## Ltn1 (E3 ubiquitin-protein ligase listerin), Mus musculus

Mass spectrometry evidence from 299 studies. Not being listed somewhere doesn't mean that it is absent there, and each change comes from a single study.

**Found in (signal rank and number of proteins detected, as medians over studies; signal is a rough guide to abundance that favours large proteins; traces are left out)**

* B16-F10 cells  no. 540 of 7400 (1 study)
* NSC-34 cells  no. 610 of 6300 (1 study)
* N9 microglia  no. 700 of 6300 (1 study)
* ML-1 cells  no. 840 of 7000 (1 study)
* B16 cells  no. 760 of 5600 (1 study)
* embryo head  no. 1100 of 7400 (1 study)
* LLC cells  no. 990 of 5500 (1 study)
* MH22a cells  no. 1100 of 6300 (1 study)
* cortical astrocytes  no. 1100 of 6500 (1 study)
* lymph node T cells  no. 1200 of 7000 (1 study)
* Th2 cells  no. 1300 of 7200 (2 studies, 740 to 1800)
* spinal cord macrophages  no. 1500 of 8400 (1 study)
* pancreas  no. 1500 of 7400 (2 studies, 590 to 2500)
* ileum  no. 1600 of 6100 (1 study)
* colon epithelial cells  no. 1700 of 6800 (3 studies, 1600 to 3700)
* mIMCD3 cells  no. 1600 of 5400 (1 study)
* naive CD4+ T cells  no. 1500 of 4500 (1 study)
* activated B cells  no. 2000 of 7800 (2 studies, 1900 to 2100)
* bone marrow inflammatory monocytes  no. 1900 of 6700 (1 study)
* Ba/F3 cells  no. 1600 of 4900 (3 studies, 1600 to 1700)
* cytotoxic T cells  no. 1900 of 6600 (5 studies, 1700 to 2600)
* embryonic stem cells  no. 1600 of 5000 (21 studies, middle half 1500 to 2500)
* distal colon  no. 1800 of 6000 (1 study)
* lung fibroblasts  no. 2000 of 7100 (1 study)
* podocytes  no. 2000 of 7400 (1 study)
* macrophages  no. 1700 of 5500 (2 studies, 160 to 3300)
* small intestine  no. 2000 of 6900 (1 study)
* B cells  no. 2000 of 6800 (2 studies, 370 to 3500)
* preosteoclasts  no. 1800 of 5600 (1 study)
* microglia  no. 2000 of 6700 (4 studies, 610 to 2700)
* spinal cord stem cell cultures  no. 1700 of 4900 (1 study)
* Pfa1 embryonic fibroblasts  no. 1100 of 1900 (1 study)
* glomeruli  no. 2400 of 9700 (1 study)
* quadriceps muscle  no. 1600 of 4000 (1 study)
* activated CD4+ T cells  no. 1700 of 4600 (2 studies, 1400 to 2100)
* proximal colon  no. 2000 of 5900 (1 study)
* somites  no. 2200 of 7500 (1 study)
* gastruloids  no. 1800 of 5000 (1 study)
* muscle stem cells  no. 2000 of 5900 (2 studies, 1500 to 2500)
* reprogrammed hepatocytes  no. 1600 of 3800 (1 study)
* glomerulus  no. 2100 of 6200 (2 studies, 1700 to 2500)
* anterior presomitic mesoderm  no. 2400 of 7500 (1 study)
* Hepa 1-6 cells  no. 2400 of 7800 (1 study)
* MutuDC cells  no. 2200 of 6400 (1 study)
* Th17 cells  no. 2300 of 6000 (1 study)
* bone marrow-derived macrophages  no. 2400 of 6400 (4 studies, 860 to 3600)
* fibroblasts  no. 2400 of 6400 (2 studies, 2200 to 2600)
* BV-2 cells  no. 2400 of 6200 (3 studies, 1600 to 3900)
* embryo  no. 2300 of 5700 (1 study)
* E0771 cells  no. 2400 of 6000 (1 study)
* pericytes  no. 2200 of 5000 (1 study)
* blood progenitor cells  no. 2800 of 8300 (1 study)
* head  no. 2400 of 5800 (1 study)
* thalamus  no. 2900 of 8800 (1 study)
* spermatogonia  no. 2500 of 5900 (2 studies, 2100 to 2900)
* IMG microglial cells  no. 2800 of 7700 (2 studies, 2700 to 2900)
* AML cells  no. 2400 of 5600 (1 study)
* gastric epithelial cells  no. 2100 of 4400 (1 study)
* subcutaneous adipose tissue  no. 3000 of 8700 (1 study)
* brown adipose tissue  no. 2500 of 6100 (3 studies, 2100 to 3500)
* hepatocytes  no. 2900 of 7700 (2 studies, 1100 to 4700)
* lens  no. 1800 of 3100 (2 studies)
* mast cells  no. 2700 of 6600 (1 study)
* embryonic fibroblasts  no. 2700 of 6400 (18 studies, middle half 1600 to 3200)
* cortex  no. 2700 of 6700 (1 study)
* T cells  no. 2600 of 6100 (3 studies, 1900 to 2800)
* pancreatic islets  no. 2800 of 7200 (4 studies, 2500 to 4500)
* LM3 cells  no. 2600 of 5800 (1 study)
* visceral adipose tissue  no. 3200 of 8700 (1 study)
* natural killer cells  no. 2300 of 4600 (1 study)
* posterior presomitic mesoderm  no. 3000 of 7400 (1 study)
* NIH-3T3 cells  no. 2600 of 5700 (5 studies, 2200 to 3100)
* iKras PDAC cells  no. 2500 of 5100 (1 study)
* mini-oocytes  no. 2700 of 6000 (1 study)
* CD4+ T cells  no. 2900 of 7100 (5 studies, 1600 to 4000)
* CLU177 cells  no. 2300 of 4100 (1 study)
* retinal progenitor cells  no. 2400 of 4700 (1 study)
* prefrontal cortex  no. 2800 of 6200 (3 studies, 2400 to 3400)
* T-cell blasts  no. 2300 of 4100 (1 study)
* dorsal root ganglion  no. 3100 of 7900 (3 studies, 1600 to 3400)
* activated splenocytes  no. 2500 of 5000 (1 study)
* spermatocytes  no. 3000 of 7000 (1 study)
* immortalized macrophages  no. 2500 of 4900 (1 study)
* bone marrow neutrophils  no. 2300 of 4200 (1 study)
* pluripotent stem cells  no. 3000 of 7000 (1 study)
* hippocampus  no. 3000 of 7100 (6 studies, 1500 to 3400)
* γδT17 cells  no. 2800 of 6100 (1 study)
* cancer-associated fibroblasts  no. 2700 of 5500 (1 study)
* colon  no. 3500 of 8800 (3 studies, 3400 to 5000)
* neocortex  no. 2600 of 5100 (1 study)
* tenocytes  no. 2900 of 6200 (1 study)
* ovary  no. 2900 of 5900 (1 study)
* MEF cells  no. 2700 of 5100 (1 study)
* full-grown oocytes  no. 2400 of 4200 (1 study)
* CD8+ T cells  no. 3100 of 6800 (9 studies, middle half 1900 to 3600)
* naive CD8+ T cells  no. 2600 of 4700 (2 studies, 2400 to 2700)
* bEnd.3 cells  no. 2800 of 5300 (2 studies, 2600 to 2900)
* striatum  no. 3400 of 7800 (3 studies, 2900 to 4200)
* oocytes  no. 2300 of 3700 (1 study)
* spinal cord neural stem cells  no. 2800 of 5400 (1 study)
* submandibular gland  no. 2400 of 3900 (1 study)
* liver sinusoidal endothelial cells  no. 3100 of 6500 (1 study)
* skin fibroblasts  no. 2800 of 5400 (1 study)
* forebrain  no. 3400 of 7600 (1 study)
* cortical neurons  no. 3200 of 6900 (3 studies, 2800 to 3600)
* midbrain  no. 2800 of 5100 (1 study)
* pancreatic cancer organoids  no. 2800 of 5100 (1 study)
* BMA3.1A7 cells  no. 2900 of 5500 (1 study)
* hepatoma cells  no. 3700 of 8600 (1 study)
* liver  no. 3100 of 5800 (39 studies, middle half 2200 to 3500)
* round spermatids  no. 3200 of 6100 (2 studies, 3100 to 3200)
* blood myeloid cells  no. 3200 of 6000 (1 study)
* immortalized bone marrow-derived macrophages  no. 3000 of 5100 (3 studies, 2600 to 3400)
* retina  no. 3400 of 6500 (2 studies, 3200 to 3500)
* alveolar macrophages  no. 2600 of 4000 (1 study)
* testis  no. 3600 of 7200 (5 studies, 2700 to 5200)
* nucleus accumbens  no. 3100 of 5400 (1 study)
* pancreatic cancer cells  no. 3600 of 7100 (1 study)
* spleen B cells  no. 3300 of 5900 (2 studies, 3000 to 3700)
* spleen  no. 3900 of 8100 (7 studies, 3200 to 5300)
* kidney medullary cells  no. 2800 of 4200 (1 study)
* cerebral cortex  no. 3500 of 6600 (3 studies, 1900 to 3800)
* colon epithelium (Mus musculus with Citrobacter rodentium)  no. 3500 of 6300 (1 study)
* heart  no. 3500 of 6500 (3 studies, 2900 to 4300)
* lung  no. 3800 of 7400 (8 studies, middle half 3400 to 4800)
* Neuro-2a cells  no. 3800 of 7200 (2 studies, 2800 to 4700)
* brain  no. 3600 of 6700 (15 studies, middle half 2700 to 4000)
* lung adenocarcinoma cells  no. 3300 of 5500 (1 study)
* calvarial osteoblasts  no. 3200 of 4800 (1 study)
* stomach  no. 4000 of 7700 (3 studies, 3700 to 5400)
* kidney  no. 3900 of 7400 (6 studies, 2500 to 5200)
* C2C12 cells  no. 3600 of 6100 (2 studies, 3000 to 4300)
* RAW264.7 cells  no. 3400 of 5300 (3 studies, 2500 to 3700)
* bone marrow  no. 4100 of 7600 (2 studies, 3000 to 5100)
* gonadal white adipocytes  no. 4100 of 7600 (1 study)
* primary neurons  no. 4500 of 9200 (1 study)
* hypothalamus  no. 3900 of 6700 (4 studies, 3400 to 4000)
* cortical neurons (Mus musculus with West Nile virus)  no. 3300 of 4800 (1 study)
* embryonic cerebral cortex  no. 3700 of 6200 (2 studies, 3400 to 4100)
* cortical GFP-negative cells  no. 3200 of 4700 (1 study)
* MIN6 cells  no. 4400 of 8300 (1 study)
* CGR8 cells  no. 3700 of 6000 (1 study)
* hippocampal neurons  no. 4200 of 7300 (2 studies, 3900 to 4500)
* skeletal muscle  no. 4000 of 6500 (3 studies, 640 to 4100)
* thymus  no. 4400 of 8000 (1 study)
* lung tumor  no. 3700 of 5500 (1 study)
* large intestine  no. 4300 of 7300 (1 study)
* paw skin  no. 4300 of 6900 (2 studies)
* J774A.1 cells  no. 4000 of 5900 (1 study)
* thoracic aorta  no. 4700 of 7900 (1 study)
* intestine  no. 4700 of 7800 (2 studies, 4300 to 5100)
* hematopoietic progenitor cells  no. 4400 of 6600 (1 study)
* cultured microglia  no. 4600 of 7000 (1 study)
* kidney glomerulus  no. 5700 of 8800 (1 study)

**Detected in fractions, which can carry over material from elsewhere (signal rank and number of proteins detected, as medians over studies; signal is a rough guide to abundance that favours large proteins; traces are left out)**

* neocortex, 80S ribosomes  no. 160 of 2200 (1 study)
* brain endothelial cells, extracellular vesicles  no. 470 of 4900 (1 study)
* liver, mitochondria  no. 400 of 2700 (1 study)
* J774 macrophages, light membranes  no. 610 of 3100 (1 study)
* embryonic stem cells, nucleus  no. 1200 of 4200 (1 study)
* bone marrow, cytoplasm  no. 1800 of 8000 (1 study)

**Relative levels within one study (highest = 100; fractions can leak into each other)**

* BV-2 cells 100, cultured microglia 50, microglia 18
* dorsal root ganglion 100, dorsal spinal cord 74, paw skin 55, sciatic nerve 47
* fractions of neural stem cells: cytosol 100, whole 79, nucleus 37
* fractions of 4T1 cells: blebbisomes 100, large extracellular vesicles 86, small extracellular vesicles 60, motile vesicles 44, down to 2800 g pellet 40

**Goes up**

* LPS + IL-4 stimulation vs naive [primary B cells from mouse lymph nodes, activated in culture]: 3.9-fold (n=3)
* anti-CD40 + IL-4 (40 h) vs naive [B cells purified from lymph nodes of adult C57BL/6 mice]: 1.8-fold (n=3)
* anti-IgM (40 h) vs naive [B cells purified from lymph nodes of adult C57BL/6 mice]: 2-fold (n=3)
* anti-IgM + anti-CD40 (40 h) vs naive [B cells purified from lymph nodes of adult C57BL/6 mice]: 2-fold (n=3)
* anti-IgM + anti-CD40 + IL-4 (40 h) vs naive [B cells purified from lymph nodes of adult C57BL/6 mice]: 2-fold (n=3)
* anti-IgM + IL-4 (40 h) vs naive [B cells purified from lymph nodes of adult C57BL/6 mice]: 1.9-fold (n=3)
* leukemia with heterozygous mutant IL7R vs control pro/pre-B cells [sorted CD45-intermediate B220-intermediate IgM-negative pro- and pre-B cell precursors from bone marrow of mice]: 2.1-fold (n=3)
* CD3/CD28 stimulation for 48 h vs not stimulated, Foxk1 knockout [CD8+ T cells from wild-type mice]: 1.8-fold (n=4)
* day 3 vs day 0 of reprogramming, CYLD-deficient [mouse embryonic fibroblasts and early iPSC colonies during reprogramming with Yamanaka factors]: 1.7-fold (n=3)
* 32 °C vs 37 °C, both in 350 mOsm/l medium [quiescent primary lung fibroblasts from mice, grown to confluence in culture]: 1.3-fold (n=2)
* postnatal day 5 vs day 2 [oocytes isolated from mouse ovaries]: 2.8-fold (n=6)
* 24 h 2D culture of primary hepatocytes vs whole liver [primary hepatocytes isolated from liver of adult male C57BL/6NTac mice and 2D-cultured vs liver of adult male C57BL/6NTac mice]: quantified only in Cultured 24 h (n=8)
* zygotene vs leptotene spermatocytes [sorted male germ cells from mouse testis]: 1.6-fold (n=3)

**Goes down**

* quizartinib (24 h) vs untreated [mouse Ba/F3 cells expressing FLT3-ITD with the insertion in the juxtamembrane domain]: 2-fold (n=4)
* quizartinib (24 h) vs untreated [mouse Ba/F3 cells expressing FLT3-ITD with the insertion in the tyrosine kinase domain]: 1.6-fold (n=4)
* sorafenib vs DMSO [C2C12 mouse myotubes]: 3.1-fold (n=3)
* IgE and IL-4 vs untreated [cultured primary mouse mast cells]: 2-fold (n=4)
* IgE, IL-4 and IL-33 vs untreated [cultured primary mouse mast cells]: 1.6-fold (n=4)
* E15.5 vs E14 [neocortex lysate of CD-1 mice]: 2.1-fold (n=3)
* early pachytene vs zygotene spermatocytes [sorted male germ cells from mouse testis]: 1.6-fold (n=3)
* fluvastatin pre-treatment vs none, both LPS + IL-4 in cholesterol-free medium [splenic B cells from adult C57BL/6J mice]: 1.5-fold (n=4)

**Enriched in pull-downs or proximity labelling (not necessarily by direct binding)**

* ATG7(2) pull-down vs empty vector pull-down [anti-FLAG pull-downs from Atg7 knockout mouse embryonic fibroblasts]: 2.2-fold (n=3)

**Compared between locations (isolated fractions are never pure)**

* MoVes vs large EVs [extracellular vesicles from mouse 4T1 breast cancer cells]: 2.2-fold lower (n=3)
* kidney vs liver, ZT4 [Mus musculus nuclear extract]: 2.5-fold lower (n=3)
* kidney vs liver, ZT7 [Mus musculus nuclear extract]: 2.1-fold lower (n=3)
* liver vs brain [Mus musculus]: 1.5-fold higher (n=2)
* liver vs brain [Mus musculus]: 1.3-fold higher (n=2)
* lung vs liver, ZT7 [Mus musculus nuclear extract]: 2.9-fold lower (n=3)
* nucleus vs whole cell input [mouse neural stem cells]: 2.1-fold lower (n=4)
* nucleus vs cytosol [mouse neural stem cells]: 2.7-fold lower (n=4)

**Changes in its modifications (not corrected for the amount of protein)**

* T536 phosphorylation (Q6A009): TrkC D240A;D242A knock-in vs wild type [cortex of 4-6 week-old mice]: 1.5-fold higher (n=4)